Title: Homo sapiens CAPN10 (Calpain-10) [Q9HC96]

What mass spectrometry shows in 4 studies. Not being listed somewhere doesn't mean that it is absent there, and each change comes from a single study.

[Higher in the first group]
  day 7 of neuronal induction vs undifferentiated iPSCs — human iPSC-derived cells carrying doxycycline-inducible NGN2, cultured feeder-free — quantified only in Day 7 neurons (n=3)
  day 14 of neuronal induction vs undifferentiated iPSCs — human iPSC-derived cells carrying doxycycline-inducible NGN2, cultured feeder-free — quantified only in Day 14 neurons (n=3)
  day 3 of neuronal differentiation vs undifferentiated iPSCs — human KOLF2.1J iPSCs differentiated into neurons in culture — quantified only in day 3 (n=5)
  day 7 of neuronal differentiation vs undifferentiated iPSCs — human KOLF2.1J iPSCs differentiated into neurons in culture — quantified only in day 7 (n=5)
  day 10 of neuronal differentiation vs undifferentiated iPSCs — human KOLF2.1J iPSCs differentiated into neurons in culture — quantified only in day 10 (n=5)
  day 14 of neuronal differentiation vs undifferentiated iPSCs — human KOLF2.1J iPSCs differentiated into neurons in culture — quantified only in day 14 (n=5); this study has 2 more such comparisons

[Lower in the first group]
  DMAG-17 (3 days) vs untreated — proliferative early-passage human IMR90 lung fibroblasts — quantified only in untreated (n=3)

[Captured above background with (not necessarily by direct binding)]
  p62 pull-down vs IgG control, untreated cells — anti-p62 immunoprecipitates from human A549 cells vs IgG control immunoprecipitates from human A549 cells — quantified only in p62 IP untreated (n=4)